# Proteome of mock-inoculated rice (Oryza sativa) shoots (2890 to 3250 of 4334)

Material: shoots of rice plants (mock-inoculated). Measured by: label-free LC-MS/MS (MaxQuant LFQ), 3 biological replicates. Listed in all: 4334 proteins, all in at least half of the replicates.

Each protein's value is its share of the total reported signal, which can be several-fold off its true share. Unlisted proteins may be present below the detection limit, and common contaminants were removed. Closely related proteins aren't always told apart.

LOC_Os10g38970 (Expressed protein): 16 ppm; Os06g0609600 (Os06g0609600 protein): 16 ppm; Os06g0140100 (Leucine carboxyl methyltransferase 1 homolog): 16 ppm; LOC_Os03g24060 (Mitochondrial fission 1 protein): 16 ppm; Os04g0554800 (Os04g0554800 protein): 16 ppm; Os01g0210300 (Os01g0210300 protein): 16 ppm; CLA1 (1-deoxy-D-xylulose-5-phosphate synthase 1, chloroplastic): 16 ppm; Os02g0741900 (Os02g0741900 protein): 16 ppm; Os02g0502500 (Os02g0502500 protein): 16 ppm; Os03g0823100 (Os03g0823100 protein): 16 ppm; Os07g0477500 (Os07g0477500 protein): 16 ppm; ACBP4 (Acyl-CoA-binding domain-containing protein 4): 16 ppm; Os02g0321800 (Endoplasmic reticulum transmembrane protein): 15 ppm; Os02g0564400 (Os02g0564400 protein): 15 ppm; LOC_Os12g03880 (60S acidic ribosomal protein P0): 15 ppm; Os08g0250700 (Os08g0250700 protein): 15 ppm; Os02g0635000 (Os02g0635000 protein): 15 ppm; LOC_Os03g11200 (Os03g0210400 protein): 15 ppm; Os01g0947000 (Os01g0947000 protein): 15 ppm, found in 2 of 3; Os10g0492300 (Os10g0492300 protein): 15 ppm; LOC_Os10g08026 (Lecithin:cholesterol acyltransferase family protein, expressed): 15 ppm; LOC_Os03g50010 (Chloroplast outer membrane translocon subunit, putative, expressed): 15 ppm; LOC_Os03g27590 (Carboxypeptidase): 15 ppm; Os09g0471900 (Os09g0471900 protein): 15 ppm; Os06g0646400 (Os06g0646400 protein): 15 ppm; Os06g0552900 (Os06g0552900 protein): 15 ppm; Os02g0149800 (Probable protein phosphatase 2C 10): 15 ppm; Os01g0207200 (Os01g0207200 protein): 15 ppm.
Os02g0230100 (Os02g0230100 protein): 15 ppm; Os06g0623300 (Os06g0623300 protein): 15 ppm; rpoB (DNA-directed RNA polymerase subunit beta): 15 ppm; Os02g0815400 (Os02g0815400 protein): 15 ppm; Os05g0563600 (Os05g0563600 protein): 15 ppm; Os02g0224200 (Serine/threonine protein phosphatase 2A 55 kDa regulatory subunit B beta isoform): 15 ppm; Os05g0149800 (Os05g0149800 protein): 15 ppm; Os06g0704500 (Os06g0704500 protein): 15 ppm; Os04g0670000 (Reticulon-like protein): 15 ppm; Os09g0539800 (Os09g0539800 protein): 15 ppm; Os04g0530400 (Os04g0530400 protein): 15 ppm; LOC_Os10g18220 (Mevalonate kinase): 15 ppm; LOC_Os11g08940 (DNA-directed RNA polymerase II 8.2 kDa polypeptide, putative, expressed): 15 ppm; LOC_Os03g50850 (Os03g0717600 protein): 15 ppm; Os08g0547000 (Os08g0547000 protein): 15 ppm; LOC_Os11g34200 (CCAAT transcription factor): 15 ppm; Os06g0669600 (Conserved oligomeric Golgi complex subunit 7): 15 ppm; CYL3 (Cyclase-like protein 3): 15 ppm; LOC_Os10g25090 (Leucine-rich repeat transmembrane protein kinase, putative, expressed): 15 ppm; Os12g0576600 (Purple acid phosphatase): 15 ppm; Os04g0102500 (Os04g0102500 protein): 15 ppm; Os05g0435700 (3-hydroxyacyl-[acyl-carrier-protein] dehydratase): 15 ppm; Os06g0273800 (Signal peptidase complex catalytic subunit SEC11): 15 ppm; P0552F09.104 (Dirigent protein): 15 ppm; Os02g0654500 (Ubiquitin carboxyl-terminal hydrolase): 15 ppm; ndhM (NAD(P)H-quinone oxidoreductase subunit M, chloroplastic): 15 ppm; Os06g0119100 (Os06g0119100 protein): 15 ppm; Os07g0673500 (Os07g0673500 protein): 15 ppm.
Os10g0489200 (DNA ligase): 15 ppm; Os09g0525600 (Os09g0525600 protein): 15 ppm; Os06g0567900 (L-ascorbate oxidase): 15 ppm; Os01g0500900 (Tyrosine--tRNA ligase): 15 ppm; LOC_Os11g14990 (Expressed protein): 15 ppm; Os07g0237100 (Os07g0237100 protein): 15 ppm; LOC_Os03g53220 (U5 small nuclear ribonucleoprotein 200 kDa helicase): 15 ppm; Os07g0462200 (Os07g0462200 protein): 15 ppm; Os06g0538200 (Os06g0538200 protein): 15 ppm; Os05g0430800 (Amidophosphoribosyltransferase): 15 ppm; Os06g0142700 (Os06g0142700 protein): 15 ppm; Os04g0663700 (Os04g0663700 protein): 15 ppm; Os04g0476100 (Amine oxidase): 15 ppm; Os05g0255600 (Os05g0255600 protein): 15 ppm; Os10g0492900 (Alpha-galactosidase): 15 ppm; Os04g0480100 (Os04g0480100 protein): 15 ppm; Os02g0194800 (TBCC domain-containing protein 1): 15 ppm; Os02g0273100 (Os02g0273100 protein): 15 ppm; COX5C (Cytochrome c oxidase subunit 5C): 15 ppm; Os05g0562300 (Os05g0562300 protein): 15 ppm; Os04g0608100 (Os04g0608100 protein): 15 ppm; Os10g0474800 (Os10g0474800 protein): 15 ppm; Os07g0281700 (Putative aldehyde oxidase-like protein): 15 ppm; Os07g0489300 (Glycosyltransferase): 15 ppm; Os07g0539100 (Os07g0539100 protein): 14 ppm; Os09g0553300 (Os09g0553300 protein): 14 ppm; LOC_Os03g42900 (KH domain containing protein, expressed): 14 ppm; Os04g0218400 (Methyltransferase): 14 ppm.
rps2 (Small ribosomal subunit protein uS2c): 14 ppm; nad3 (NADH-ubiquinone oxidoreductase chain 3): 14 ppm; Os03g0266200 (phosphopyruvate hydratase): 14 ppm; Os01g0251100 (Large ribosomal subunit protein uL3m): 14 ppm; CDKC-2/CDKA-2/CDKA-1/… (Cyclin-dependent kinase C-2): 14 ppm; SPL (Sphingosine-1-phosphate lyase): 14 ppm; Os12g0234800 (Urease): 14 ppm; Os02g0646500 (Aldehyde dehydrogenase): 14 ppm; Os08g0433300 (Os08g0433300 protein): 14 ppm; Os02g0788500 (Os02g0788500 protein): 14 ppm; GYRB (DNA gyrase subunit B, chloroplastic/mitochondrial): 14 ppm; Os06g0327300 (Thioredoxin reductase NTRA): 14 ppm; LOC_Os11g34190 (Expressed protein): 14 ppm; Os06g0320100 (Os06g0320100 protein): 14 ppm; LOC_Os03g60100 (Large ribosomal subunit protein bL17c): 14 ppm; OJ1081_B12.117 (chitinase): 14 ppm; Os02g0666600 (Os02g0666600 protein): 14 ppm; Os07g0529700 (Os07g0529700 protein): 14 ppm; Os04g0455900 (Os04g0455900 protein): 14 ppm; Os01g0575500 (Os01g0575500 protein): 14 ppm; LOC_Os11g37640 (ADP-ribosylation factor-like protein 5, putative, expressed): 14 ppm; Os08g0355400 (Os08g0355400 protein): 14 ppm, found in 2 of 3; Os07g0472500 (Os07g0472500 protein): 14 ppm; Os05g0272900 (Endoplasmic reticulum transmembrane protein): 14 ppm; Os09g0439700 (Os09g0439700 protein): 14 ppm; Os02g0790500 (Os02g0790500 protein): 14 ppm; LOC_Os12g36180 (Expressed protein): 14 ppm; Os08g0566600 (Os08g0566600 protein): 14 ppm.
Os05g0494900 (Os05g0494900 protein): 14 ppm; SYP121 (Syntaxin-121): 14 ppm; Os02g0180000 (Probable protein phosphatase 2C 11): 14 ppm; LOC_Os03g01900 (40S ribosomal protein S17, putative, expressed): 14 ppm; Os08g0127100 (Os08g0127100 protein): 14 ppm; Os02g0810450 (Diphthine--ammonia ligase): 14 ppm; Os08g0517500 (Os08g0517500 protein): 14 ppm; Os02g0618250 (Nucleolar protein 10): 14 ppm; LOC_Os11g06760 (Expressed protein): 14 ppm; LOC_Os03g08860 (FH protein interacting protein FIP1, putative, expressed): 14 ppm; Os07g0189700 (Os07g0189700 protein): 14 ppm; LOC_Os03g12450 (Nup133 nucleoporin family protein, expressed): 14 ppm; Os01g0633000 (50S ribosomal protein L31): 14 ppm; Os07g0626800 (Os07g0626800 protein): 14 ppm; SCAMP5 (Secretory carrier-associated membrane protein 5): 14 ppm; Os01g0232400 (Os01g0232400 protein): 14 ppm; Os01g0942900 (Os01g0942900 protein): 14 ppm; Os08g0414600 (Os08g0414600 protein): 14 ppm; LOC_Os03g03410 (non-specific serine/threonine protein kinase): 14 ppm; Os02g0816100 (Os02g0816100 protein): 14 ppm; Os05g0373400 (Os05g0373400 protein): 14 ppm; GER1 (Germin-like protein 8-4): 14 ppm; Os08g0292600 (Os08g0292600 protein): 14 ppm; MDAR2 (Monodehydroascorbate reductase 2, peroxisomal): 14 ppm; SECY (Preprotein translocase subunit SECY, chloroplastic): 14 ppm; COI2 (Coronatine-insensitive protein homolog 2): 14 ppm; Os01g0783500 (Os01g0783500 protein): 14 ppm; Os07g0102300 (Os07g0102300 protein): 14 ppm.
Os07g0170100 (3-methyl-2-oxobutanoate dehydrogenase (2-methylpropanoyl-transferring)): 14 ppm; Os09g0482780 (Os09g0482780 protein): 14 ppm, found in 2 of 3; Os09g0573200 (Os09g0573200 protein): 14 ppm; Os08g0567000 (Os08g0567000 protein): 14 ppm, found in 2 of 3; Os01g0835000 (Os01g0835000 protein): 14 ppm; LOC_Os03g29950 (Glucose-6-phosphate 1-dehydrogenase): 14 ppm; Os01g0270100 (Cysteine proteinase inhibitor 12): 13 ppm; LOC_Os11g03380 (Expressed protein): 13 ppm; Os02g0582400 (Os02g0582400 protein): 13 ppm; Os11g0644100 (Os11g0644100 protein): 13 ppm; Os06g0134800 (Os06g0134800 protein): 13 ppm; Os04g0656800 (Peroxidase): 13 ppm; Os01g0805800 (Os01g0805800 protein): 13 ppm; Os05g0373300 (Os05g0373300 protein): 13 ppm; Os08g0512400 (AT-hook motif nuclear-localized protein): 13 ppm; Os01g0231800 (Os01g0231800 protein): 13 ppm; LOC_Os03g33580 (Mitotic checkpoint protein BUB3, putative, expressed): 13 ppm; Os01g0940700 (Os01g0940700 protein): 13 ppm; DPK3 (non-specific serine/threonine protein kinase): 13 ppm; Os04g0641000 (DNA-directed RNA polymerase subunit beta): 13 ppm; GATA (Glutamyl-tRNA(Gln) amidotransferase subunit A, chloroplastic/mitochondrial): 13 ppm; Os02g0664200 (Os02g0664200 protein): 13 ppm; Os01g0697100 (Glycosyltransferase): 13 ppm; Os01g0589100 (Os01g0589100 protein): 13 ppm; Os09g0413700 (Os09g0413700 protein): 13 ppm; Os03g0119500 (Os03g0119500 protein): 13 ppm; Os04g0412900 (Os04g0412900 protein): 13 ppm; Os06g0713100 (Os06g0713100 protein): 13 ppm.
Os09g0512700 (Os09g0512700 protein): 13 ppm; Os02g0678400 (Os02g0678400 protein): 13 ppm; Os02g0110400 (Os02g0110400 protein): 13 ppm; Os09g0568900 (Os09g0568900 protein): 13 ppm; BGLU1 (Beta-glucosidase 1): 13 ppm; Os01g0867800 (Os01g0867800 protein): 13 ppm; HSP17.9A (17.9 kDa class I heat shock protein): 13 ppm; LOC_Os10g40540 (3-hydroxyisobutyryl-CoA hydrolase): 13 ppm; LOC_Os12g41390 (homocysteine S-methyltransferase): 13 ppm; Os04g0175600 (Os04g0175600 protein): 13 ppm; LOC_Os03g06240 (YTH domain-containing family protein): 13 ppm; Os02g0456000 (Conserved oligomeric Golgi complex subunit 4): 13 ppm; P0560B06.11 ([RNA-polymerase]-subunit kinase): 13 ppm; Os07g0175600 (Os07g0175600 protein): 13 ppm; Os11g0433600 (Os11g0433600 protein): 13 ppm; Os07g0639900 (Thymidylate kinase): 13 ppm; Os05g0123200 (Os05g0123200 protein): 13 ppm; HMA4 (Copper-transporting ATPase HMA4): 13 ppm; Os01g0678600 (Small ribosomal subunit protein bS20c): 13 ppm; KIN14C (Kinesin-like protein KIN-14C): 13 ppm; Os09g0512800 (Os09g0512800 protein): 13 ppm; Os07g0490300 (Os07g0490300 protein): 13 ppm; Os04g0354600 (Fatty acyl-CoA reductase): 13 ppm; 49D11.15 (Os02g0707900 protein): 13 ppm; P0696G06.11 (Selenoprotein F): 13 ppm; Os06g0136800 (ATP-dependent Clp protease proteolytic subunit): 13 ppm; RPL3B (Ribosomal protein L3): 13 ppm; Os03g0112400 (Os03g0112400 protein): 13 ppm.
MOR1 (Protein MOR1): 13 ppm; Os01g0885000 (Os01g0885000 protein): 13 ppm; Os01g0512100 (Os01g0512100 protein): 13 ppm; Os03g0646800 (DNA-directed RNA polymerase): 13 ppm; Os03g0403600 (Os03g0403600 protein): 13 ppm; LOC_Os03g14250 (Expressed protein): 13 ppm; Os05g0346100 (Os05g0346100 protein): 13 ppm; Os09g0460400 (Os09g0460400 protein): 13 ppm; Os01g0894700 (peptidylprolyl isomerase): 13 ppm; GINT1 (Glucosamine inositolphosphorylceramide transferase 1): 13 ppm; ITPK5 (Inositol-tetrakisphosphate 1-kinase 5): 13 ppm; Os01g0862200 (Os01g0862200 protein): 13 ppm; SRP14 (Signal recognition particle 14 kDa protein): 13 ppm; Os08g0534900 (Os08g0534900 protein): 13 ppm; Os09g0553600 (Nicotinate-nucleotide pyrophosphorylase [carboxylating], chloroplastic): 13 ppm; Os08g0162000 (Transmembrane 9 superfamily member): 13 ppm; Os05g0556400 (Os05g0556400 protein): 13 ppm; Os05g0345400 (Os05g0345400 protein): 13 ppm; LOC_Os10g30750 (Appr-1-p processing enzyme family protein, putative, expressed): 13 ppm; Os02g0131100 (Os02g0131100 protein): 13 ppm; Os01g0571100 (Os01g0571100 protein): 13 ppm; Os06g0245800 (Alanine--tRNA ligase, chloroplastic/mitochondrial): 13 ppm; Os02g0833400 (Os02g0833400 protein): 12 ppm; Os08g0557400 (acid phosphatase): 12 ppm; Os01g0587500 (Os01g0587500 protein): 12 ppm; Os06g0124300 (Os06g0124300 protein): 12 ppm; RFC5 (Replication factor C subunit 5): 12 ppm; Os01g0911100 (DEAD-box ATP-dependent RNA helicase 30): 12 ppm.
Os05g0559350 (Os05g0559350 protein): 12 ppm; Os05g0583100 (Os05g0583100 protein): 12 ppm, found in 2 of 3; LOC_Os03g45390 (glucan endo-1,3-beta-D-glucosidase): 12 ppm; PRMT1 (Protein arginine N-methyltransferase 1): 12 ppm; REM4.1 (Remorin 4.1): 12 ppm; Os08g0276100 (Os08g0276100 protein): 12 ppm; Os01g0709400 (Os01g0709400 protein): 12 ppm; Os02g0589700 (Os02g0589700 protein): 12 ppm; Os11g0143400 (Os11g0143400 protein): 12 ppm; RPS17 (Small ribosomal subunit protein uS17c): 12 ppm; LOC_Os03g51950 (Expressed protein): 12 ppm; Os09g0441000 (Os09g0441000 protein): 12 ppm; LOC_Os03g27800 (Os03g0395300 protein): 12 ppm; Os01g0110800 (Os01g0110800 protein): 12 ppm; Os07g0571600 (Chalcone--flavanone isomerase): 12 ppm; Os05g0567800 (Os05g0567800 protein): 12 ppm; Os01g0183000 (Os01g0183000 protein): 12 ppm; Os02g0128600 (Os02g0128600 protein): 12 ppm; Os03g0194900 (Os03g0194900 protein): 12 ppm; LOC_Os10g42299 (Mitochondrial carnitine/acylcarnitine carrier, putative, expressed): 12 ppm; AT4 (Acyl transferase 4): 12 ppm; Os07g0638100 (Os07g0638100 protein): 12 ppm; MCM5 (DNA replication licensing factor MCM5): 12 ppm; Os08g0110000 (Os08g0110000 protein): 12 ppm; Os05g0480000 (Os05g0480000 protein): 12 ppm; Os02g0104500 (Os02g0104500 protein): 12 ppm; Os07g0190800 (Thioredoxin H2-1): 12 ppm; Os11g0182200 (Os11g0182200 protein): 12 ppm.
Os08g0135900 (Tryptophan synthase): 12 ppm; Os02g0133300 (Os02g0133300 protein): 12 ppm; Os05g0529600 (Os05g0529600 protein): 12 ppm; Os01g0144000 (Os01g0144000 protein): 12 ppm; Os02g0202250 (Os02g0202250 protein): 12 ppm; HGO (Homogentisate 1,2-dioxygenase): 12 ppm; LOC_Os03g01800 (Xyloglucan endotransglucosylase/hydrolase): 12 ppm; Os09g0565500 (Os09g0565500 protein): 12 ppm; Os06g0274200 (H/ACA ribonucleoprotein complex subunit 2): 12 ppm; Os10g0556700 (Os10g0556700 protein): 12 ppm; LOC_Os11g32500 (Os11g0528500 protein): 12 ppm; Os04g0446500 (peptidylprolyl isomerase): 12 ppm; Os06g0698859 (Os06g0698859 protein): 12 ppm; CSLF6 (Probable mixed-linked glucan synthase 6): 12 ppm; Os01g0564300 (peptidylprolyl isomerase): 12 ppm; P0618H09.15 (Os07g0674700 protein): 12 ppm; LOC_Os10g07229 (Alcohol dehydrogenase 2, putative, expressed): 12 ppm; Os06g0639500 (Os06g0639500 protein): 12 ppm; LOC_Os10g36500 (Os10g0508700 protein): 12 ppm; Os09g0491788 (Os09g0491788 protein): 12 ppm; ILL5 (IAA-amino acid hydrolase ILR1-like 5): 12 ppm; LOC_Os03g16000 (Os03g0266700 protein): 12 ppm; LOC_Os10g39930 (Cytochrome P450 family protein, expressed): 12 ppm; LOC_Os03g19452 (Expressed protein): 12 ppm; LOC_Os12g09620 (Expressed protein): 12 ppm; LOC_Os03g13220 (Expressed protein): 12 ppm; Os01g0769700 (Os01g0769700 protein): 11 ppm; Os02g0783000 (Pectinesterase): 11 ppm.
CESA5/CESA3/CESA6 (Probable cellulose synthase A catalytic subunit 5 [UDP-forming]): 11 ppm; LOC_Os11g34360 (Lung seven transmembrane receptor family protein, expressed): 11 ppm; Os04g0678200 (Os04g0678200 protein): 11 ppm; LOC_Os03g63450 (Os03g0851500 protein): 11 ppm; PHOT1A (Phototropin-1A): 11 ppm; Os06g0354500 (Acyl-coenzyme A oxidase): 11 ppm; Os01g0518500 (Alpha-galactosidase): 11 ppm; Os07g0184800 (Os07g0184800 protein): 11 ppm; Os01g0836800 (Os01g0836800 protein): 11 ppm; GER7 (Germin-like protein 3-7): 11 ppm; Os05g0512600 (Os05g0512600 protein): 11 ppm; Os04g0613200 (Os04g0613200 protein): 11 ppm; Os01g0666800 (Protein VACUOLELESS1): 11 ppm; MDAR1 (Monodehydroascorbate reductase 1, peroxisomal): 11 ppm; Os01g0277600 (Phospholipid-transporting ATPase): 11 ppm; LOC_Os03g63250 (Conserved oligomeric Golgi complex subunit 2): 11 ppm; Os01g0926600/Os02g0520750/GUT1 (Probable glucuronosyltransferase Os01g0926600): 11 ppm; MPK12 (Mitogen-activated protein kinase 12): 11 ppm, found in 2 of 3; Os09g0380050 (Os09g0380050 protein): 11 ppm; LOC_Os10g38360 (glutathione transferase): 11 ppm; Os02g0474700 (Os02g0474700 protein): 11 ppm, found in 2 of 3; RF2b (Transcription factor RF2b): 11 ppm; Os01g0776600 (Purple acid phosphatase): 11 ppm; Os05g0597200 (Os05g0597200 protein): 11 ppm; Os07g0548900 (Os07g0548900 protein): 11 ppm; HXK3 (Hexokinase-3): 11 ppm; Os08g0385900 (Os08g0385900 protein): 11 ppm; Os07g0490800 (Os07g0490800 protein): 11 ppm.
Os04g0684800 (Os04g0684800 protein): 11 ppm; OSJNBa0091F23.19 (Serine/threonine protein phosphatase 2A regulatory subunit): 11 ppm; Os01g0959000 (Os01g0959000 protein): 11 ppm; AMY2A (Alpha-amylase isozyme 2A): 11 ppm; MFT1 (Protein MOTHER of FT and TFL1 homolog 1): 11 ppm; Os01g0857700/Os05g0446300 (Protein BUD31 homolog 1): 11 ppm; Os06g0254300 (Os06g0254300 protein): 11 ppm; Os04g0685300 (Os04g0685300 protein): 11 ppm; Os04g0683900 (AT-hook motif nuclear-localized protein): 11 ppm; Cht12 (Chitinase 12): 11 ppm; RFC2 (Replication factor C subunit 2): 11 ppm; PHT1-1 (Inorganic phosphate transporter 1-1): 11 ppm; Os08g0566400 (Os08g0566400 protein): 11 ppm; LOC_Os03g17450 (Expressed protein): 11 ppm; Os04g0628600 (Os04g0628600 protein): 11 ppm; LOC_Os10g39620 (Os10g0542200 protein): 11 ppm; Os10g0477800 (Os10g0477800 protein): 11 ppm; Os01g0641100 (5'-deoxynucleotidase): 11 ppm; Os08g0269500 (Os08g0269500 protein): 11 ppm; Os04g0669500 (Probable carboxylesterase Os04g0669500): 11 ppm; Os05g0101200 (Peroxisomal membrane protein PEX14): 11 ppm; Os01g0168200 (Thioredoxin H4-1): 11 ppm; LOC_Os12g07780 (Aspartic proteinase Asp1): 11 ppm; Os06g0332800 (Os06g0332800 protein): 11 ppm; PHYB (Phytochrome B): 11 ppm; CDT4 (Protein CADMIUM TOLERANCE 4): 11 ppm; Os01g0906200 (Os01g0906200 protein): 11 ppm; Os08g0243600 (glycerol-1-phosphatase): 11 ppm.
NFYC6 (Nuclear transcription factor Y subunit C-6): 11 ppm; Os01g0618500/Os01g0618400/Os06g0526600 (DEAD-box ATP-dependent RNA helicase 26): 11 ppm; GLN (riboflavin kinase): 11 ppm; LAC7 (Laccase-7): 11 ppm; Os05g0499600 (Glycosyltransferase): 11 ppm; AGO2 (Protein argonaute 2): 11 ppm; Os01g0358100 (Os01g0358100 protein): 11 ppm; LOC_Os11g33340 (Xaa-Pro aminopeptidase): 11 ppm, found in 2 of 3; Os06g0328400 (Os06g0328400 protein): 11 ppm; Os01g0834700 (Zinc finger CCCH domain-containing protein 11): 11 ppm; 134P10.3 (Os06g0132100 protein): 11 ppm; RPL39B/RPL39A/RPL39C (Large ribosomal subunit protein eL39y): 11 ppm; Os07g0608100 (Os07g0608100 protein): 11 ppm, found in 2 of 3; Os11g0642800 (Glutathione synthetase): 11 ppm; Os05g0429700 (Os05g0429700 protein): 11 ppm; Os01g0547000 (Os01g0547000 protein): 11 ppm; Os06g0715500 (Translocon-associated protein subunit alpha): 11 ppm; Os02g0714500 (Os02g0714500 protein): 11 ppm; Os10g0181600 (Os10g0181600 protein): 11 ppm; Os05g0200100 (Thioredoxin-like 2, chloroplastic): 11 ppm; Os01g0616600 (Os01g0616600 protein): 11 ppm; Os05g0481600 (NADH dehydrogenase [ubiquinone] 1 alpha subcomplex subunit 1): 11 ppm; Os02g0107600 (Os02g0107600 protein): 11 ppm; Os08g0431500 (Os08g0431500 protein): 11 ppm; Os01g0235300 (Os01g0235300 protein): 11 ppm.